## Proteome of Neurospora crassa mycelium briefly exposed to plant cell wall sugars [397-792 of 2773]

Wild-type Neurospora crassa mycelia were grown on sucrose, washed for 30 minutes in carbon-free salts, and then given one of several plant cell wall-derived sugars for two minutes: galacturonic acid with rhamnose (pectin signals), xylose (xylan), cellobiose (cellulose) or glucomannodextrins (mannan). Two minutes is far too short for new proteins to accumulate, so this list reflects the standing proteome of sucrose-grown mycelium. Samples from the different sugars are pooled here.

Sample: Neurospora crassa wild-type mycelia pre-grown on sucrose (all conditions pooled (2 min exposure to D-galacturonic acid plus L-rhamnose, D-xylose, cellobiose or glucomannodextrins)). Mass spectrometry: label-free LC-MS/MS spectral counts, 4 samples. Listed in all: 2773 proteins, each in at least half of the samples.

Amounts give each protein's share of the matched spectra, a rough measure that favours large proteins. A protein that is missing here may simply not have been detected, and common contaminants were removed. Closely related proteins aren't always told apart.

rank,gene,protein id,description,share (ppm)
397,camk-1,V5IQT6,calcium/calmodulin-dependent protein kinase,680
398,NCU07733,Q7S8Q8,Probable electron transfer flavoprotein subunit beta,670
399,has-1,Q7S2N9,ATP-dependent RNA helicase has-1,670
400,NCU00050,Q7RWS2,Pyruvate dehydrogenase X component,670
401,NCU03310,Q7SEN4,Prohibitin,670
402,NCU03263,Q7SEG5,Transmembrane protein,670
403,his-6,Q1K5X9,Imidazole glycerol phosphate synthase hisHF,670
404,NCU08882,Q7S754,NAD binding Rossmann fold oxidoreductase,670
405,NCU03370,V5IN93,CAP20-virulence factor,670
406,NCU09911,Q7S145,Formyltetrahydrofolate deformylase,670
407,rpt-5,Q7RZ60,26S proteasome regulatory subunit 6A,670
408,NCU02464,Q7RW14,Neuronal-specific septin-3,670
409,atp7,Q7SI16,"ATP synthase subunit d, mitochondrial",660
410,NCU02103,Q7SDN0,DNA-directed RNA polymerase subunit,660
411,gcy-1,Q7S3U4,Gld1,660
412,ilv-6,Q7S699,Branched-chain-amino-acid aminotransferase,660
413,rho-1,Q7RXU8,Rho-type GTPase,660
414,rps-16,Q7SFJ9,Small ribosomal subunit protein uS9,660
415,rps-17,P27770,Small ribosomal subunit protein eS17,650
416,NCU05937,Q7S2E1,Mannose-1-phosphate guanyltransferase,650
417,hh2b,P37210,Histone H2B,650
418,NCU05120,Q7RYF4,DNA-directed RNA polymerase subunit beta,650
419,NCU06556,F5HBN4,Thioredoxin II,650
420,NCU10498,A7UW39,60S ribosomal protein L35,650
421,os-1,Q1K908,histidine kinase,640
422,tif-34,Q7RXH4,Eukaryotic translation initiation factor 3 subunit I,640
423,NCU02813,Q7SEK1,Eukaryotic translation initiation factor 3 subunit M,640
424,NCU09237,Q7SCU3,KH domain RNA binding protein,640
425,tca-14,Q7S3Z6,fumarate hydratase,640
426,rpt-4,Q7S2J5,Proteasome 26S subunit,640
427,pgi-1,Q7S986,Glucose-6-phosphate isomerase,640
428,do,Q7S0A7,"1,3-beta-glucan synthase",630
429,B9K17.150,A7UWD5,"Arginine biosynthesis bifunctional protein ArgJ, mitochondrial",630
430,NCU04292,Q1K779,Branched-chain-amino-acid aminotransferase,630
431,NCU02319,Q7S416,Aminopeptidase,630
432,NCU03988,Q7RXJ4,60S ribosomal protein L18,630
433,ndi-1,Q7RXQ5,Pyridine nucleotide-disulfide oxidoreductase,630
434,ad-3A,Q1K910,Phosphoribosylaminoimidazole-succinocarboxamide synthase,630
435,NCU04087,Q7RWM2,Aha1 domain-containing protein,630
436,NCU03207,Q7SGW2,Ran GTPase activating protein 1,630
437,gtr-1,Q873E8,Glutathione reductase,630
438,NCU08402,Q7SC51,alcohol dehydrogenase (NADP(+)),620
439,NCU04766,Q7S687,General negative regulator of transcription subunit 1,620
440,arg-12,Q1K5I2,"Ornithine carbamoyltransferase, mitochondrial",620
441,sod-1,P07509,Superoxide dismutase [Cu-Zn],610
442,aro-2,Q12640,Chorismate synthase aro-2,610
443,map-1,Q7RVQ0,Matrix AAA protease MAP-1,610
444,mrp51,A7UWX2,Small ribosomal subunit protein bS1m,610
445,NCU00243,Q7RZW8,Microtubule-associated protein RP/EB family member 1,610
446,nuo-49,P22142,"NADH-ubiquinone oxidoreductase 49 kDa subunit, mitochondrial",610
447,eif3h,Q7S9Y9,Eukaryotic translation initiation factor 3 subunit H,610
448,NCU05488,Q7S6V1,RNA-binding protein Vip1,610
449,NCU01948,Q7SDY8,Ribosomal protein Srp1,600
450,cys-9,P51978,Thioredoxin reductase,600
451,NCU02720,Q7SGC9,HTH La-type RNA-binding domain-containing protein,600
452,NCU05400,Q1K8R9,LsmAD domain-containing protein,600
453,cya-4,P06810,"Cytochrome c oxidase subunit 5, mitochondrial",600
454,mig-4,Q7S2T5,Dehydrogenase FUB6,600
455,crp-28,Q9HE74,Small ribosomal subunit protein uS12,590
456,pca-3,Q7S2D6,Proteasome subunit alpha type,590
457,sey1,Q9P5X6,Protein sey1,590
458,cka,Q8TG13,Casein kinase II subunit alpha,590
459,rsm23,Q7SD06,Small ribosomal subunit protein mS29,590
460,arg-8,Q9P3I3,"Acetylornithine aminotransferase, mitochondrial",590
461,trp-1,P00908,Multifunctional tryptophan biosynthesis protein,580
462,NCU06743,F5HE85,Plectin/eS10 N-terminal domain-containing protein,580
463,NCU04768,Q7S640,Electron transfer flavoprotein-ubiquinone oxidoreductase,580
464,cox-4,P06809,"Cytochrome c oxidase subunit 4, mitochondrial",580
465,NCU00366,Q7RYU2,Eukaryotic translation initiation factor 5,580
466,NCU08008,Q7SAN3,Adenylyl cyclase-associated protein,580
467,NCU00793,Q7SFT8,Trehalose phosphate synthase,580
468,mrp13,Q7RYW7,Small ribosomal subunit protein mS27,580
469,NCU07859,Q7SBV0,sphingolipid C(9)-methyltransferase,580
470,NCU04164,V5IPH9,RRM domain-containing protein,580
471,NCU03548,Q1K4M0,Mannose-1-phosphate guanyltransferase,570
472,NCU05454,F5HHQ6,glycerol-3-phosphate dehydrogenase,570
473,ndk-1,Q9UUY8,Nucleoside diphosphate kinase,570
474,tim50,Q874C1,Mitochondrial import inner membrane translocase subunit tim50,570
475,NCU06652,Q1K6M8,S-(hydroxymethyl)glutathione dehydrogenase,570
476,NCU04280,Q1K789,"Aconitate hydratase, mitochondrial",570
477,ota,U9W8E1,Ornithine aminotransferase,570
478,B1D1.150,Q9P6A5,Probable vesicular-fusion protein sec17 homolog,570
479,NCU03795,Q1K7H5,Cell division control protein 12,570
480,erb1,Q7SEM3,Ribosome biogenesis protein erb1,560
481,NCU07857,Q7RVY8,60S ribosomal protein L34,560
482,NCU02109,Q7SDM4,UDP-N-acetylglucosamine diphosphorylase,560
483,NCU01240,V5IMX0,DUF1688-domain-containing protein,560
484,NCU09109,Q7S156,60S ribosomal protein L33,560
485,NCU06678,Q7S7J5,5'-3' exoribonuclease 1,560
486,pim1,Q7S8C4,"Lon protease homolog, mitochondrial",560
487,pph-3,Q9UW86,Serine/threonine-protein phosphatase PP1,560
488,des,P56525,"ATP synthase subunit delta, mitochondrial",560
489,NCU06554,Q1K8F2,Phosphoserine phosphatase,550
490,rnr-1,Q9UW15,Ribonucleoside-diphosphate reductase large chain,550
491,NAT10,V5ILM7,RNA cytidine acetyltransferase,550
492,rpt-2,F5HCG6,26S proteasome regulatory subunit 4 homolog,550
493,NCU08340,Q7RVM2,ADP-ribosylation factor,550
494,spt-6,Q8NIV6,Transcription elongation factor spt-6,550
495,npc-1,Q7SI17,Nascent polypeptide-associated complex subunit alpha,550
496,NCU04334,Q7RX42,Chaperonin,550
497,NCU05363,Q1K8L2,26S proteasome regulatory subunit 8 homolog,550
498,mrpl35,Q7RXV8,Large ribosomal subunit protein mL38,550
499,mpg-1,Q7RVR8,Mannose-1-phosphate guanyltransferase,550
500,arp2,Q1K5W6,Actin-6,550
501,atp-3,Q7SE71,"ATP synthase subunit 4, mitochondrial",550
502,rsm24,Q1K5Z0,Small ribosomal subunit protein mS35,550
503,tom40,P24391,Mitochondrial import receptor subunit tom40,550
504,ods,Q7S463,Delta-12 fatty acid desaturase,540
505,NCU03690,Q1K804,Importin beta-2 subunit,540
506,NCU00522,Q7SCL5,Cystathionine beta-lyase,540
507,NCU06346,Q7S9W0,ACB domain-containing protein,540
508,NCU09485,Q7SBZ8,Chaperone dnaK,540
509,nuo40,P25284,"NADH-ubiquinone oxidoreductase 40 kDa subunit, mitochondrial",540
510,NCU11381,A7UX64,Diphosphomevalonate decarboxylase,540
511,rpn-8,Q8WZY4,26S proteasome regulatory subunit rpn-8,540
512,rps-28,Q7S6W5,Small ribosomal subunit protein eS28,540
513,acr-2,O74633,DNA-directed RNA polymerase I subunit RPA2,540
514,NCU06684,V5ILH6,RNA binding protein,540
515,NCU10073,Q7S016,Actin binding protein,540
516,tim44,Q1K930,Mitochondrial import inner membrane translocase subunit TIM44,540
517,NCU08960,Q7S796,Large ribosomal subunit protein P1,530
518,1A9.200,Q9P748,Eukaryotic translation initiation factor 3 subunit F,530
519,NCU06661,Q1K6Z3,60S ribosomal protein L22,530
520,pca-6,Q1K6X9,Proteasome subunit alpha type,530
521,NCU09931,F5H9K1,Oxidoreductase,530
522,stk-50,Q7RVX6,non-specific serine/threonine protein kinase,530
523,rpn-7,Q7RZ97,Proteasome regulatory particle,530
524,ara-1,Q7S785,Leucine aminopeptidase 2,530
525,NCU00712,Q7SET4,3-hydroxy-3-methylglutaryl coenzyme A reductase,530
526,NCU06327,V5IQ66,Benzoate 4-monooxygenase cytochrome P450,530
527,NCU03797,Q1K7H3,ubiquitinyl hydrolase 1,520
528,NCU09896,Q7S203,Adenylyl-sulfate kinase,520
529,NCU00170,Q7RXN8,DNAJ domain-containing protein,520
530,mef1,Q7SH14,"Elongation factor G, mitochondrial",520
531,rco-1,P78706,Transcriptional repressor rco-1,520
532,NCU00768,Q7SFW1,mRNA binding post-transcriptional regulator,520
533,NCU09715,Q7S2R1,Trehalose-6-phosphate synthase,520
534,mak-1,Q7RVR1,Mitogen-activated protein kinase,520
535,rpn-6,Q1K564,26S proteasome non-ATPase regulatory subunit 11,520
536,NCU08507,Q7SC94,Zinc finger protein zpr1,520
537,rdi-1,Q7RVX7,Rho GDP-dissociation inhibitor,520
538,NCU07755,Q7S1S3,Tyrosine--tRNA ligase,510
539,rpn-5,Q7SH78,26S proteasome non-ATPase regulatory subunit 12,510
540,cys-17,Q7RYW6,Cysteine synthase 1,510
541,NCU02064,Q7SEZ9,MICOS complex subunit,510
542,NCU01446,V5ILW3,uracil phosphoribosyltransferase,510
543,cox-6,Q01359,"Cytochrome c oxidase subunit 6, mitochondrial",510
544,NCU06355,Q7S9V1,Karyopherin,500
545,pdx-2,Q1K8F5,glutaminase,500
546,dbp-5,Q8X0X2,ATP-dependent RNA helicase dbp-5,500
547,NCU09089,V5INR8,40S ribosomal protein S30,500
548,NCU02450,V5IKK2,Threonine dehydratase,500
549,NCU04640,V5IMJ8,Eukaryotic translation initiation factor 2 beta subunit,500
550,NCU04069,Q7RZE9,"3'(2'),5'-bisphosphate nucleotidase",500
551,hel-2,Q873C7,RuvB-like helicase 2,500
552,NCU01919,Q7SH87,Ubiquitin carboxyl-terminal hydrolase,500
553,NCU00742,Q7SED6,Glycerol-3-phosphate dehydrogenase,500
554,rhd,Q7S4F4,Mitochondrial peroxiredoxin PRX1,500
555,NCU01654,Q7RWZ6,Long-chain-fatty-acid-CoA ligase 1,500
556,NCU06892,Q7S3G1,40S ribosomal protein S20,500
557,NCU07719,Q7S8S0,isopentenyl-diphosphate Delta-isomerase,500
558,NCU00028,U9WGL1,S-(Hydroxymethyl)glutathione dehydrogenase,500
559,NCU04166,Q1K6P4,Nucleolar GTP-binding protein 2,500
560,NCU04333,Q7S728,ubiquitinyl hydrolase 1,500
561,NCU08946,Q1K6R7,Prohibitin,500
562,NCU00792,Q7SFT9,Branched-chain-amino-acid aminotransferase,490
563,NCU06644,Q1K6W4,RanBD1 domain-containing protein,490
564,rps-29,Q9C2P2,Small ribosomal subunit protein uS14,490
565,hog-1,Q96TL5,Mitogen-activated protein kinase hog-1,490
566,NCU11369,V5IM28,BAR domain-containing protein,490
567,NCU06200,Q7SBC3,DUF1682 domain-containing protein,490
568,ylo-1,Q1K615,Beta-apo-4'-carotenal oxygenase,490
569,NCU02595,Q7SG25,DUF1687-domain-containing protein,490
570,NCU02727,Q7SGC2,Aminomethyltransferase,490
571,ro-1,P45443,"Dynein heavy chain, cytoplasmic",490
572,NCU07585,Q7SBH1,precorrin-2 dehydrogenase,490
573,NCU02511,Q7SHV1,Nucleolar protein 2,490
574,NCU06464,Q7RYV5,Translationally-controlled tumor protein homolog,490
575,NCU06247,Q7SBR0,AMP-activated protein kinase glycogen-binding domain-containing protein,490
576,NCU08133,Q7S4J8,Carbonic anhydrase,490
577,NCU06578,Q7S8N6,KapG protein,490
578,NCU07414,Q7S1F9,DnaJ family protein,480
579,NCU11027,V5IP54,"Presequence protease, mitochondrial",480
580,NCU00137,U9W337,SsDNA binding protein,480
581,ypt-1,P33723,GTP-binding protein ypt1,480
582,cprA,Q7SEI4,NADPH--cytochrome P450 reductase,480
583,NCU07734,Q7S8Q7,Zinc finger protein gcs1,480
584,NCU02972,Q1K949,Uncharacterized protein,480
585,NCU04796,Q7S6N9,acetyl-CoA C-acyltransferase,480
586,NCU02493,Q7SG71,Proteasome subunit alpha type,470
587,NCU08811,Q7S8S4,Arf GTPase-activating protein,470
588,NCU00350,Q7RZL5,Epoxide hydrolase,470
589,mrpl10,Q7SB98,Large ribosomal subunit protein uL15m,470
590,NCU00964,Q7SGF8,MMS19 nucleotide excision repair protein,470
591,mrpl7,Q1K6P0,Large ribosomal subunit protein uL5m,470
592,NCU00493,Q7RWT5,Coatomer subunit delta,470
593,NCU08390,Q7SD61,N-acetyltransferase domain-containing protein,470
594,met-7,P38675,Cystathionine gamma-synthase,470
595,NCU03387,Q1K5G2,Vesicular-fusion protein SEC18,470
596,rpt-1,Q7SDQ8,26S proteasome regulatory subunit 7 homolog,470
597,myo-1,Q7SDM3,Myosin-1,470
598,NCU01768,Q7RU87,Mannosyl-oligosaccharide glucosidase,470
599,NCU08998,U9W589,4-aminobutyrate aminotransferase,470
600,NCU05278,Q7S8K7,sterol 22-desaturase,470
601,nuo-32,P24919,"NADH-ubiquinone oxidoreductase 29.9 kDa subunit, mitochondrial",460
602,ad-9,Q7SD96,Phosphoribosylglycinamide formyltransferase,460
603,mak-2,V5IKE7,Mitogen-activated protein kinase,460
604,ck-1b,V5IKR9,non-specific serine/threonine protein kinase,460
605,NCU03944,Q7RZB7,WD repeat containing protein 2,460
606,alc-1,P18407,Allantoicase,460
607,NCU08518,Q7SBX5,RRM domain-containing protein,460
608,NCU06532,Q7S895,Dihydroorotate reductase PyrE,460
609,NCU01702,Q7RVQ2,Nuclear pore protein,460
610,NCU09331,Q7SD54,HMF1,460
611,NCU05375,V5IPU5,EDC4-like protein pdc1 beta-propeller domain-containing protein,460
612,mrp7,Q1K730,Large ribosomal subunit protein bL27m,450
613,vtr-7,P0C583,Small COPII coat GTPase sar1,450
614,rkr-1,Q7S834,E3 ubiquitin-protein ligase listerin,450
615,NCU03886,Q7RZE1,PH domain-containing protein,450
616,NCU09116,V5IRM1,aromatic-amino-acid transaminase,450
617,rsm28,Q7SG49,Small ribosomal subunit protein mS46,450
618,mpp,P23955,Mitochondrial-processing peptidase subunit alpha,450
619,NCU00472,Q7RXX3,Hsp90 chaperone protein kinase-targeting subunit,450
620,NCU08228,Q7S3L5,UDP-glucose 6-dehydrogenase,450
621,NCU04898,Q7S1D7,Cation-transporting ATPase 4,450
622,NCU08003,Q7SAN7,RSC complex subunit,450
623,mrps35,Q7SHB2,Small ribosomal subunit protein mS45,450
624,NCU00884,Q7SFE7,NAD dependent epimerase/dehydratase,450
625,NCU16466,V5IRR9,Nucleic acid-binding protein,450
626,prm-3,Q1K5I1,type I protein arginine methyltransferase,450
627,NCU03066,Q7SCS5,GTP-binding protein,440
628,rad23,Q7S306,UV excision repair protein RAD23,440
629,NCU04051,Q7RZG5,GCN20,440
630,NCU04463,Q7RYE4,Non-repetitive nucleoporin,440
631,NCU02066,Q7SEZ7,Ribosome assembly protein Noc2,440
632,vma-4,Q01278,V-type proton ATPase subunit E,440
633,hh2a,Q8X132,Histone H2A,440
634,NCU09058,Q7S1U1,Enoyl-CoA hydratase,440
635,NCU03126,Q7SFW9,HMG box domain-containing protein,440
636,pcb-1,Q7S0Q9,Proteasome subunit beta,440
637,vel,Q7RYQ4,non-specific serine/threonine protein kinase,440
638,NCU06344,Q7S9W2,Disulfide isomerase,440
639,NCU00644,Q7SI08,ATP synthase subunit G,440
640,rpl-24,Q7SDU2,Large ribosomal subunit protein eL24,440
641,NCU02685,Q7SH44,RNA helicase,440
642,B7H23.090,Q7S7L7,Methionine aminopeptidase 2,440
643,NCU01468,Q7RXW3,Translation initiation factor eIF2B subunit delta,440
644,pca-5,Q7S903,Proteasome subunit alpha type,440
645,NCU07562,Q7S1Z1,60S ribosomal protein L43,430
646,crf4-1,Q7RXH5,Chromatin remodelling complex ATPase chain ISW1,430
647,NCU09657,Q7S266,GYF domain-containing protein,430
648,NCU06880,Q7S3H3,AhpC/TSA family protein,430
649,hpt-1,V5IQ72,Histidine phosphotransferase-1,430
650,thr-4,Q1K791,Homoserine kinase,430
651,NCU04410,Q7RZ64,tRNA ligase,430
652,gh13-1,Q7S4K0,alpha-amylase,430
653,rpn-9,Q7S4V3,Proteasome regulatory particle subunit,430
654,NCU16779,V5IMD8,Ribosome biogenesis protein Urb1,430
655,NCU05777,Q7S5R6,Ubiquitin carboxyl-terminal hydrolase,430
656,NCU07282,Q7S985,RNA polymerase II degradation factor 1,430
657,NCU08956,Q1K6L0,MSP domain-containing protein,430
658,rml2,Q7SCX7,Large ribosomal subunit protein uL2m,430
659,NCU00372,Q7RYT7,Uncharacterized protein,430
660,mrpl9,Q1K8T6,Large ribosomal subunit protein uL3m,430
661,NCU09497,Q7S008,Bifunctional D12/D15 fatty acid desaturase,430
662,cbr1,Q7RXL1,NADH-cytochrome b5 reductase 1,430
663,mrp4,V5ILE0,Small ribosomal subunit protein uS2m,430
664,NCU00481,Q7RWU6,A-pheromone processing metallopeptidase Ste23,430
665,NCU04442,Q7RZ32,UDP-glucose 4-epimerase,430
666,NCU04784,Q7S6Q1,Peptidase S59 domain-containing protein,430
667,NCU08044,Q7SAJ7,Oxidoreductase,420
668,NCU06300,Q7SAD0,guanylate kinase,420
669,NCU07027,Q7S9A9,"Alpha-1,4 glucan phosphorylase",420
670,NCU06217,Q7SBA6,Nucleolar protein 4,420
671,B23L21.190,Q9P5L0,Probable cytochrome b5,420
672,NCU02888,Q7SHL6,Uncharacterized protein,420
673,hsp98,P31540,Heat shock protein hsp98,420
674,NCU10927,A7UWE1,Signal recognition particle subunit SRP68,420
675,NCU02695,Q7SH34,HMG box domain-containing protein,420
676,NCU08295,Q7SA91,RNA-binding La domain-containing protein,420
677,cyp41,Q9P3X9,41 kDa peptidyl-prolyl cis-trans isomerase,420
678,pro-4,Q7RYM2,Glutamate 5-kinase,420
679,svf-1,Q7RX39,Ceramide-binding protein svf-1,410
680,mbf-1,Q871W6,Multiprotein-bridging factor 1,410
681,NCU00395,Q7RYR5,mRNA processing protein,410
682,NCU03151,Q7SDU1,Thioredoxin peroxidase,410
683,drh-10,Q7S5D9,ATP-dependent RNA helicase dhh1,410
684,NCU03963,Q7RZA5,S-methyl-5'-thioadenosine phosphorylase,410
685,alv-1,Q7RVY5,"5-aminolevulinate synthase, mitochondrial",410
686,adi1,Q7RXR1,Acireductone dioxygenase,410
687,NCU01981,Q7SE79,Translation factor sui1,410
688,NCU01219,Q1K830,Glutaredoxin,410
689,ala,Q7RZ96,Glutamate pyruvate transaminase,410
690,NCU07506,V5INW5,Fumarylacetoacetate hydrolase,410
691,mrpl40,Q7RXU7,Large ribosomal subunit protein uL24m,400
692,NCU05220,Q7S8I6,ATP synthase subunit F,400
693,NCU02090,Q7SCM0,adenine phosphoribosyltransferase,400
694,NCU09014,Q7S0R9,Cleavage and polyadenylation specificity factor subunit 5,400
695,grpe,Q9P5U4,"GrpE protein homolog, mitochondrial",400
696,NCU02533,Q7SHT0,DNA-directed RNA polymerases I and III subunit RPAC1,400
697,NCU01183,Q1K853,GTP-binding protein 1,400
698,NCU02361,V5IMK5,Formamidase,400
699,rpa-1,Q1K7R9,Replication protein A subunit,400
700,rpn-3,Q7S4G9,26S proteasome non-ATPase regulatory subunit 3,400
701,NCU03990,V5INA7,RRM domain-containing protein,400
702,nuo14.8,P42114,NADH-ubiquinone oxidoreductase 14.8 kDa subunit,400
703,NCU02624,Q7SDI6,Cytochrome P450 51,400
704,NCU07468,Q7SD38,NAD dependent epimerase/dehydratase,400
705,NCU04996,Q7RW52,N-acetyltransferase domain-containing protein,400
706,NCU03358,Q7RXD8,Ketoreductase,400
707,NCU02541,Q7SHS3,Dolichyl-diphosphooligosaccharide--protein glycosyltransferase subunit 1,400
708,NCU05194,Q7S9D8,DNA replication licensing factor MCM6,400
709,mrpl22,Q7S5N0,Large ribosomal subunit protein uL22m,400
710,NCU03302,Q7SEP1,60S ribosomal protein L36,400
711,NCU00936,V5IQD0,Succinate-semialdehyde dehydrogenase,400
712,NCU10747,A7UWA2,Nucleoporin Pom152,390
713,NCU08824,Q7S8Z1,Molybdopterin binding domain-containing protein,390
714,aga-1,P33280,Arginase,390
715,NCU00122,Q7RYK7,aspartyl aminopeptidase,390
716,NCU11356,A7UWZ8,Phenazine biosynthesis PhzC/PhzF protein,390
717,nup-20,Q7RZF5,Protein transport protein sec13,390
718,cox-2,P00411,Cytochrome c oxidase subunit 2,390
719,nic-6,Q7SI03,nicotinate phosphoribosyltransferase,390
720,mrpl24,Q7SC44,Large ribosomal subunit protein bL28m,390
721,NCU07947,Q7S937,Glycolipid transfer protein HET-C2,390
722,qcr7,Q871K1,Cytochrome b-c1 complex subunit 7,390
723,eif3g,Q6MFP4,Eukaryotic translation initiation factor 3 subunit G,390
724,NCU01793,Q1K554,RNA binding domain-containing protein,390
725,fac-1,Q9P5K9,F-actin-capping protein subunit alpha,390
726,NCU07814,Q7S042,Sugar phosphate phosphatase,390
727,cbs-2,Q7S5N8,"Putative serine hydroxymethyltransferase, mitochondrial",390
728,NCU09794,Q7S5Z9,NAD-binding Rossmann fold oxidoreductase,380
729,NCU04837,Q7S6J8,Mitochondrial 2-oxodicarboxylate carrier 1,380
730,NCU02428,V5IKE3,Nucleolar essential protein 1,380
731,fes-1,P07056,"Cytochrome b-c1 complex subunit Rieske, mitochondrial",380
732,his-7,Q7RXQ8,1-(5-phosphoribosyl)-5-[(5-phosphoribosylamino)methylideneamino] imidazole-4-carboxamide isomerase,380
733,mri-1,Q7S4G7,Methylthioribose-1-phosphate isomerase,380
734,gnn,V5ILS6,Glycogenin,380
735,hel-1,Q8WZS3,RuvB-like helicase 1,380
736,NCU01455,A3RNH7,Signal recognition particle subunit SRP72,380
737,arp-3,P78712,Actin-related protein 3,380
738,NCU07287,Q7S980,Uncharacterized protein,380
739,NCU09499,Q7S1H2,Uncharacterized protein,380
740,NCU11321,A7UWT0,Ribosomal L1 domain-containing protein 1,380
741,NCU01524,Q1K5J6,Ribosome biogenesis protein BRX1,380
742,pcb-6,Q7SCR7,Proteasome component C5,380
743,NCU06617,Q7S9P8,Calmodulin,380
744,NCU00895,Q7SFD7,RAB GTPase Ypt5,380
745,NCU02786,V5IRA9,Glucose-6-phosphate 1-epimerase,380
746,NCU03065,Q7SCS6,Chromosome disjunction protein 3,380
747,mrpl17,Q7S1Z3,Large ribosomal subunit protein mL46,380
748,NCU03283,V5IR23,2-keto-4-pentenoate hydratase,380
749,NCU00770,Q7SFV9,ARM repeat-containing protein,380
750,NCU09380,Q7SCW4,Pumilio domain-containing protein,380
751,ytm1,Q9C2I5,Ribosome biogenesis protein ytm1,380
752,crp-6,Q7RVN2,Small ribosomal subunit protein eS27,380
753,NCU06397,V5IQ46,Profilin,380
754,pp-2,V5INM3,Protein arginine N-methyltransferase,380
755,NCU00541,V5IQL3,Uncharacterized protein,380
756,NCU00520,Q7SCL7,"uS12 prolyl 3,4-dihydroxylase",380
757,NCU03651,V5IL35,NADP-dependent malic enzyme,370
758,pca-4,U9W2Y4,Proteasome subunit alpha type,370
759,NCU04121,Q1K7M9,AP-1 complex subunit gamma,370
760,NCU05285,Q7S912,C2H2 transcription factor RfeC,370
761,NCU03713,Q1K7Y7,guanosine-diphosphatase,370
762,NCU02887,Q7SHL7,Voltage-gated potassium channel beta-2 subunit,370
763,NCU02414,Q7S4E5,Mannose-1-phosphate guanyltransferase,370
764,NCU06986,V5INW6,DUF221 domain-containing protein,370
765,NCU06544,P87253,Protein kinase C-like,370
766,NCU00669,Q7SHY4,Dolichyl-diphosphooligosaccharide--protein glycosyltransferase subunit WBP1,370
767,fal-1,Q9P735,ATP-dependent RNA helicase fal-1,370
768,egt-2,A7UX13,Hercynylcysteine sulfoxide lyase,370
769,cpyA,Q7RXW8,Carboxypeptidase Y homolog A,360
770,NCU10029,Q7S0E9,peptide-methionine (S)-S-oxide reductase,360
771,NCU06360,Q7S9U6,histidinol-phosphate transaminase,360
772,vma-13,Q7SGA4,V-type proton ATPase subunit H,360
773,NCU03050,V5IQ94,Arp2/3 complex 34 kDa subunit,360
774,NCU02572,Q7SHP3,U5 small nuclear ribonucleoprotein component,360
775,NCU01511,Q1K5K4,Urease accessory protein ureG,360
776,NCU03637,Q7RVV7,CAAX prenyl protease,360
777,con-6,P34762,Conidiation-specific protein 6,360
778,ccg-15,Q1K6S6,Clock-controlled gene-15,360
779,rgb-1,V5IPN6,Protein phosphatase PP2A regulatory subunit B,360
780,nma111,Q7S9D2,Pro-apoptotic serine protease nma111,360
781,NCU00410,Q1K5S6,Eukaryotic release factor 1,360
782,hat-2,Q7S7N3,Histone acetyltransferase type B subunit 2,360
783,ad-7,F5HFP2,Amidophosphoribosyltransferase,360
784,ena-1,Q1K506,P-type Na(+) transporter,360
785,NCU03415,Q1K5E9,Aldehyde dehydrogenase,360
786,NCU06361,V5ING7,Reticulon-like protein,360
787,mrpl13,Q7S711,Large ribosomal subunit protein mL50,360
788,eat-5,V5IRD7,"Cytochrome c oxidase subunit 13, mitochondrial",360
789,pda-1,Q6MW51,Porphobilinogen deaminase,360
790,lia1,Q7S891,Deoxyhypusine hydroxylase,360
791,NCU07972,Q7S913,Translation machinery associated TMA7,360
792,NCU00443,U9W553,Ran-specific GTPase-activating protein 1,360